## TG 10:0_18:1_18:3

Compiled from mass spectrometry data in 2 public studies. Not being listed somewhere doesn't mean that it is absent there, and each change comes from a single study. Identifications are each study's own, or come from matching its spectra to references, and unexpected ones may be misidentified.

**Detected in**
  blood plasma (Homo sapiens)	1 study
  ear skin (Mus musculus)	1 study
  kidney (Mus musculus)	1 study
  skeletal muscle (Mus musculus)	1 study
  white adipose tissue (Mus musculus)	1 study